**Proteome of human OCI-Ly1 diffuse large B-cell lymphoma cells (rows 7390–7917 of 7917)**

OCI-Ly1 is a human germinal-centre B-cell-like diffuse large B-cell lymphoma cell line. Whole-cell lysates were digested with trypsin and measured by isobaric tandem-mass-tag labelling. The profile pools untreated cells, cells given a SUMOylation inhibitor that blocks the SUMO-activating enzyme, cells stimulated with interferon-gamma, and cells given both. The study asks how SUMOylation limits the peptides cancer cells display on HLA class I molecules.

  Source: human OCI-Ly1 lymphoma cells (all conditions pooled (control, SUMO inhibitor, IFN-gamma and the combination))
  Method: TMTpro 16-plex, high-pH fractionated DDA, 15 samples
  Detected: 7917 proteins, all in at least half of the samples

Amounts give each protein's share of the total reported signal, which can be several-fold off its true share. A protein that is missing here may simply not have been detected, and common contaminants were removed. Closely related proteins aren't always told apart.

| gene | amount (ppm) |
| --- | --- |
| ELAC1 | 5.9 |
| RWDD3 | 5.9 |
| BOLA1 | 5.9 |
| CKS2 | 5.9 |
| LIME1 | 5.9 |
| USP53 | 5.9 |
| FSD1L | 5.8 |
| DIXDC1 | 5.8 |
| ZNF195 | 5.8 |
| BACC1 | 5.8 |
| C12orf60 | 5.8 |
| PTDSS2 | 5.8 |
| DOCK7 | 5.8 |
| VNN2 | 5.8 |
| TMEM62 | 5.7 |
| ZNF14 | 5.7 |
| APBA3 | 5.7 |
| ZNF436 | 5.7 |
| REX1BD | 5.7 |
| SCAND1 | 5.7 |
| ANKRD49 | 5.7 |
| STN1 | 5.7 |
| SLC25A42 | 5.6 |
| SLC35A5 | 5.6 |
| LSM11 | 5.6 |
| TVP23C/TVP23B | 5.6 |
| PLEKHM1 | 5.6 |
| ZNF518A | 5.6 |
| FCRL5 | 5.6 |
| TTLL5 | 5.6 |
| ZNF282/ZNF398 | 5.6 |
| CKM | 5.6 |
| CENPN | 5.5 |
| ATP23 | 5.5 |
| CCNY | 5.5 |
| TBKBP1 | 5.5 |
| CANT1 | 5.5 |
| POMGNT1 | 5.5 |
| TXNDC16 | 5.5 |
| TASP1 | 5.5 |
| CHCHD6 | 5.5 |
| SPOCK2 | 5.5 |
| RILPL2/RILPL1 | 5.5 |
| NAPB | 5.5 |
| INTS15 | 5.5 |
| TDG | 5.5 |
| CEP68 | 5.4 |
| SWSAP1 | 5.4 |
| CAMK1D/CAMK1 | 5.4 |
| AP3M2 | 5.4 |
| MARVELD2 | 5.4 |
| TFPT | 5.4 |
| NCKAP5L | 5.4 |
| CSNK1E | 5.4 |
| DENND5B | 5.4 |
| SSBP4 | 5.3 |
| TNFAIP1 | 5.3 |
| NAV1 | 5.3 |
| MCRIP2 | 5.3 |
| KIF5C | 5.3 |
| NUDT22 | 5.3 |
| ETAA1 | 5.3 |
| TMEM175 | 5.3 |
| PNKD | 5.3 |
| S100PBP | 5.2 |
| BBIP1 | 5.2 |
| SPHK2 | 5.2 |
| HNRNPA1L2 | 5.2 |
| NAIF1 | 5.2 |
| RIMS3 | 5.2 |
| PVRIG | 5.2 |
| ZNF852 | 5.2 |
| IRF5 | 5.2 |
| CASTOR2 | 5.2 |
| LRIG2 | 5.1 |
| METAP1D | 5.1 |
| ALKBH2 | 5.1 |
| B3GNTL1 | 5.1 |
| UPP1 | 5.1 |
| ZDBF2 | 5.1 |
| ZNF43 | 5 |
| GPR137B | 5 |
| NAGLU | 5 |
| MEGF11 | 5 |
| CELSR1 | 5 |
| INPP5F | 5 |
| GLIPR2 | 5 |
| DPAGT1 | 5 |
| FRMPD1 | 5 |
| EVI2B | 5 |
| ZNF66 | 4.9 |
| CEBPG | 4.9 |
| SSH1 | 4.9 |
| DTNB | 4.9 |
| LY9 | 4.9 |
| ARHGAP21 | 4.9 |
| DAZAP2 | 4.9 |
| PHTF2 | 4.9 |
| POC1A | 4.8 |
| SLC38A2 | 4.8 |
| IFNLR1 | 4.8 |
| AEN | 4.8 |
| SLC66A3 | 4.8 |
| KIF1B | 4.8 |
| CERS5 | 4.8 |
| ALG12 | 4.8 |
| ZNF34 | 4.8 |
| SERPINH1 | 4.8 |
| POU2F2 | 4.8 |
| BRI3 | 4.8 |
| TTC31 | 4.7 |
| ELAPOR1 | 4.7 |
| SNX22 | 4.7 |
| SELPLG | 4.7 |
| GARRE1 | 4.7 |
| SH2D3A | 4.7 |
| ZNF189 | 4.7 |
| PCYOX1L | 4.7 |
| ZNF580 | 4.7 |
| DONSON | 4.6 |
| ATP5ME | 4.6 |
| METTL25 | 4.6 |
| CNK3/IPCEF1/IPCEF1 | 4.6 |
| PCED1B | 4.6 |
| MAML3 | 4.6 |
| RAD52 | 4.6 |
| DPY19L3 | 4.6 |
| TBC1D14 | 4.6 |
| MEIS2 | 4.6 |
| MNS1 | 4.6 |
| TGDS | 4.6 |
| MXD3 | 4.6 |
| YBEY | 4.6 |
| WDR87 | 4.6 |
| KIAA0930 | 4.6 |
| TMEM9 | 4.6 |
| KLHL20 | 4.6 |
| ABCD4 | 4.6 |
| LDAF1 | 4.6 |
| ZNF200 | 4.6 |
| TMUB1 | 4.5 |
| DET1 | 4.5 |
| SLC25A44 | 4.5 |
| CLN3 | 4.5 |
| PARD6B/PARD6G | 4.5 |
| PRAME | 4.5 |
| PKIA | 4.5 |
| RNF111 | 4.5 |
| PPIP5K1 | 4.4 |
| MTRF1L | 4.4 |
| ENAH | 4.4 |
| PEX26 | 4.4 |
| KRCC1 | 4.4 |
| LOC728743 | 4.4 |
| NCOA1 | 4.4 |
| METTL21A | 4.4 |
| PER2 | 4.3 |
| TRAF1 | 4.3 |
| MVB12A | 4.3 |
| ABLIM2 | 4.3 |
| CHPF | 4.3 |
| SPCS1 | 4.3 |
| TPST2 | 4.3 |
| ARL16 | 4.3 |
| TNFSF10 | 4.3 |
| ZNF738 | 4.2 |
| ZNF506 | 4.2 |
| TRMT44 | 4.2 |
| DRAM2 | 4.2 |
| MBP | 4.2 |
| KRTCAP3 | 4.2 |
| MUS81 | 4.2 |
| SLC7A6 | 4.2 |
| ZNF552/ZNF41 | 4.2 |
| ZBTB17 | 4.2 |
| TMEM50A | 4.2 |
| MPPE1 | 4.2 |
| ST3GAL1 | 4.2 |
| LRP4 | 4.2 |
| RNASEH1 | 4.2 |
| SLCO3A1 | 4.1 |
| ZDHHC23 | 4.1 |
| PACS2 | 4.1 |
| L1RE1 | 4.1 |
| DYNLT1 | 4.1 |
| MFSD12 | 4 |
| SMIM13 | 4 |
| ZNF441 | 4 |
| KIAA1958 | 4 |
| TNRC6C | 4 |
| COL4A4 | 4 |
| FAN1 | 4 |
| DTX2 | 4 |
| DNMT3B | 4 |
| KLC3 | 4 |
| ATRAID | 4 |
| METTL17 | 4 |
| ZSCAN5DP/ZSCAN5C | 4 |
| MYH6 | 3.9 |
| GFI1 | 3.9 |
| KLHL42 | 3.9 |
| CEP57L1 | 3.9 |
| HIC2 | 3.9 |
| CLUAP1 | 3.9 |
| ACP5 | 3.9 |
| DCLRE1B | 3.9 |
| ILRUN | 3.9 |
| ENKD1 | 3.9 |
| SMPD2 | 3.9 |
| PIP5K1C | 3.9 |
| ZNF597 | 3.9 |
| LBHD1 | 3.8 |
| BLZF1 | 3.8 |
| RASGRP1 | 3.8 |
| TLR6/TLR1 | 3.8 |
| JADE3 | 3.8 |
| ZRANB1 | 3.8 |
| VSIR | 3.8 |
| RPGRIP1L | 3.8 |
| RTN2 | 3.7 |
| TBPL1 | 3.7 |
| IMPA2 | 3.7 |
| LRRC8B | 3.7 |
| ZNF493 | 3.7 |
| DIP2C | 3.7 |
| NEO1 | 3.7 |
| TAF13 | 3.7 |
| TNFRSF10D | 3.7 |
| FCRLB | 3.7 |
| ZNF341 | 3.7 |
| SNX29P2 | 3.7 |
| ACTN3 | 3.7 |
| ARMC9 | 3.7 |
| ATXN7L3 | 3.7 |
| ZNF219 | 3.6 |
| BTBD8 | 3.6 |
| PCSK7 | 3.6 |
| EID2 | 3.6 |
| LRRC46 | 3.6 |
| PEAK1 | 3.6 |
| LIPT1 | 3.6 |
| KBTBD6 | 3.6 |
| WWOX | 3.6 |
| QSOX1 | 3.5 |
| CLCN6 | 3.5 |
| FAM219B | 3.5 |
| MEGF8 | 3.5 |
| HBEGF | 3.5 |
| SIAH2 | 3.5 |
| EBAG9 | 3.4 |
| LAIR1 | 3.4 |
| TMEM147 | 3.4 |
| SLC39A10 | 3.4 |
| PACC1 | 3.4 |
| ACBD7 | 3.4 |
| ZNF845 | 3.3 |
| ZBTB37 | 3.3 |
| EEF1AKMT1 | 3.3 |
| ZNF710 | 3.3 |
| DALRD3 | 3.3 |
| HYLS1 | 3.3 |
| ADCK1 | 3.3 |
| ASB8 | 3.3 |
| FAM20B | 3.3 |
| ACTMAP | 3.2 |
| RUSC1 | 3.2 |
| PYGO2 | 3.2 |
| PAPLN | 3.2 |
| SLC7A7 | 3.2 |
| BRPF3 | 3.2 |
| SORT1 | 3.2 |
| NR2F6 | 3.2 |
| MRFAP1L2 | 3.2 |
| PRKAR2B | 3.1 |
| DEDD/CUEDC1 | 3.1 |
| ANKRD10 | 3.1 |
| MIIP | 3.1 |
| AKAP5 | 3.1 |
| KANSL1L | 3.1 |
| ANKS6 | 3.1 |
| SRD5A3 | 3 |
| BORCS7 | 3 |
| ZBTB45 | 3 |
| MPDU1 | 3 |
| DNAJC14 | 3 |
| SLC43A1 | 3 |
| STAT5B | 3 |
| WASHC2C | 3 |
| ZNF268 | 3 |
| ALS2 | 3 |
| FRMD5 | 3 |
| ZNF641 | 3 |
| CCDC120 | 3 |
| PRDM11 | 2.9 |
| ATL1 | 2.9 |
| LAPTM4A | 2.9 |
| KRABD5 | 2.9 |
| ZNF875 | 2.9 |
| SCML4 | 2.9 |
| TCF12 | 2.9 |
| DEF8 | 2.9 |
| ZNF432 | 2.9 |
| ZNF516 | 2.9 |
| WASH3P/WASH2P/WASHC1/… | 2.9 |
| ZNF397 | 2.9 |
| ABCC10 | 2.9 |
| SRSF8 | 2.9 |
| RASGRP3 | 2.9 |
| RPL37 | 2.9 |
| METTL2A | 2.9 |
| FASTK | 2.8 |
| TTC12 | 2.8 |
| C22orf39 | 2.8 |
| FBXW8 | 2.8 |
| ZBP1 | 2.8 |
| SLCO4A1 | 2.8 |
| PIEZO1 | 2.8 |
| TMEM260 | 2.8 |
| IL4I1 | 2.7 |
| FSIP2 | 2.7 |
| LAX1 | 2.7 |
| TRAF7 | 2.7 |
| FOXJ2 | 2.7 |
| ZNF614 | 2.7 |
| GLCE | 2.7 |
| SLF1 | 2.7 |
| MT-ATP8 | 2.7 |
| TPGS1 | 2.6 |
| LSM10 | 2.6 |
| ZDHHC18 | 2.6 |
| VOPP1 | 2.6 |
| CNR1 | 2.6 |
| CAPRIN2 | 2.6 |
| ZNF480 | 2.6 |
| ANKRD39 | 2.6 |
| ZNF33A/ZNF33B/ZNF182 | 2.6 |
| ZNF276 | 2.6 |
| BAD | 2.6 |
| RNF4 | 2.5 |
| RBM41 | 2.5 |
| FBXO31 | 2.5 |
| ZNF777 | 2.5 |
| BAZ2B | 2.5 |
| OCRL | 2.5 |
| HAPSTR1 | 2.5 |
| DOLK | 2.4 |
| MTSS1 | 2.4 |
| PITPNC1 | 2.4 |
| PIGQ | 2.4 |
| PJA1 | 2.4 |
| ST8SIA4 | 2.4 |
| LZTS2 | 2.4 |
| ZEB1 | 2.4 |
| PLCD1 | 2.4 |
| ASPHD2 | 2.4 |
| RBKS | 2.4 |
| MFSD9 | 2.4 |
| PLEKHF1 | 2.4 |
| JMY | 2.4 |
| P2RY10 | 2.3 |
| CRELD1 | 2.3 |
| FBXL4 | 2.3 |
| RGCC | 2.3 |
| ZNF224 | 2.3 |
| CENPA | 2.2 |
| LAT2 | 2.2 |
| NAB2 | 2.2 |
| NEXMIF | 2.2 |
| PMS2CL | 2.2 |
| LPAR5 | 2.2 |
| ZNF587 | 2.2 |
| HIF1A | 2.2 |
| NDUFB2 | 2.2 |
| STARD3NL | 2.2 |
| NFATC4 | 2.1 |
| FAM53C | 2.1 |
| LETM2 | 2.1 |
| ZNF776 | 2.1 |
| CDC25A | 2.1 |
| C2orf42 | 2.1 |
| TMEM185B | 2.1 |
| BET1 | 2.1 |
| ZNF2 | 2 |
| RSAD1 | 2 |
| RCAN1 | 2 |
| MEST | 2 |
| PNPLA2 | 2 |
| CDK8 | 2 |
| PCGF1 | 2 |
| DCLRE1A | 2 |
| NEIL2 | 2 |
| ZNF789 | 2 |
| SHTN1 | 1.9 |
| SLC30A5 | 1.9 |
| EEF1AKMT2 | 1.9 |
| SAMD15 | 1.9 |
| NEDD4L | 1.9 |
| EHBP1L1 | 1.9 |
| ZNF513 | 1.9 |
| MAPK13 | 1.9 |
| PIAS3 | 1.9 |
| RFXANK | 1.9 |
| ULBP3 | 1.9 |
| SIK1 | 1.9 |
| MACIR | 1.8 |
| DGKQ | 1.8 |
| ZNF764/ZNF747 | 1.8 |
| WDR90 | 1.8 |
| SLC66A2 | 1.8 |
| ZNF607 | 1.8 |
| MDM4 | 1.8 |
| PKIG | 1.8 |
| ZFHX3 | 1.8 |
| DMWD | 1.8 |
| NLRP1 | 1.8 |
| SUCO | 1.7 |
| HDAC5 | 1.7 |
| INSIG2 | 1.7 |
| CLK2 | 1.7 |
| PHLPP2 | 1.7 |
| NFE2L3 | 1.7 |
| RAPGEF5 | 1.7 |
| CLDN12 | 1.7 |
| MTBP | 1.7 |
| ZFP36 | 1.7 |
| MAGEF1 | 1.7 |
| BAIAP2L1 | 1.6 |
| HAPLN3 | 1.6 |
| FREM2 | 1.6 |
| TAF1A | 1.6 |
| CMTM3 | 1.6 |
| ZNF589 | 1.6 |
| ZNF264 | 1.5 |
| ZNF212 | 1.5 |
| USPL1 | 1.5 |
| YDJC | 1.5 |
| ZNF628 | 1.5 |
| GRHL1 | 1.5 |
| CENPX | 1.5 |
| CCDC102A | 1.5 |
| ANKRD9 | 1.5 |
| PPARGC1B | 1.4 |
| TBC1D25 | 1.4 |
| AMER1 | 1.4 |
| HS6ST3 | 1.4 |
| MELTF | 1.4 |
| COX18 | 1.4 |
| DGKD | 1.4 |
| COX10 | 1.4 |
| MON1A | 1.3 |
| H1-6 | 1.3 |
| TRDMT1 | 1.3 |
| ECM1 | 1.3 |
| ZBTB46 | 1.3 |
| ZNF420/ZNF404 | 1.3 |
| LRRN3 | 1.3 |
| AFF1 | 1.3 |
| PLAG1 | 1.2 |
| SIMC1 | 1.2 |
| KCT2 | 1.2 |
| ZNF354A | 1.2 |
| TMEM134 | 1.2 |
| SPRY1 | 1.2 |
| FAM114A1 | 1.2 |
| ZNF84 | 1.2 |
| TRPS1 | 1.2 |
| ATP11A | 1.1 |
| KDM7A | 1.1 |
| TRIM35 | 1.1 |
| TMEM143 | 1.1 |
| C2orf68 | 1.1 |
| PTCH1 | 1.1 |
| ZBTB25 | 1.1 |
| PROB1 | 1.1 |
| ERF | 1.1 |
| ZBTB38 | 1.1 |
| RAB3A | 1.1 |
| CCDC167 | 1 |
| PROX2 | 1 |
| SUPT3H | 1 |
| CEP89 | 0.99 |
| INVS | 0.99 |
| LIMCH1 | 0.97 |
| LPAR2 | 0.96 |
| ACTB | 0.96 |
| TAF1D | 0.96 |
| LINS1 | 0.95 |
| MGRN1 | 0.92 |
| CMTM7 | 0.91 |
| FRS2 | 0.9 |
| GIN1 | 0.89 |
| BTBD9 | 0.87 |
| SLX1A | 0.86 |
| KDF1 | 0.85 |
| KCNK12/TGFBR3L | 0.85 |
| FANCB | 0.82 |
| TAX1BP3 | 0.77 |
| MZT2B | 0.76 |
| PRICKLE3 | 0.76 |
| TOB2 | 0.75 |
| BCL3 | 0.75 |
| FAM161A | 0.75 |
| GRAMD2B | 0.73 |
| TTC3 | 0.68 |
| DENND11 | 0.68 |
| ZNF783 | 0.66 |
| NPRL2 | 0.66 |
| BTBD7 | 0.63 |
| CABLES1 | 0.63 |
| DISP2 | 0.6 |
| SLC35F2 | 0.6 |
| TUBA1B | 0.52 |
| LRRC32 | 0.49 |
| KATNIP | 0.49 |
| ZNF37A | 0.49 |
| GBP5 | 0.39 |
| TCP11L2 | 0.37 |
| STAMBPL1 | 0.35 |
| ABHD5 | 0.32 |
| MYPOP | 0.31 |
| SIDT2 | 0.3 |
| MST1R | 0.29 |
| FBXW7 | 0.25 |
| MOSPD3 | 0.24 |
| E2F1 | 0.12 |
| ARHGAP39 | 0.073 |
| ZFTA | 0.069 |
| ATG16L2 | 0.068 |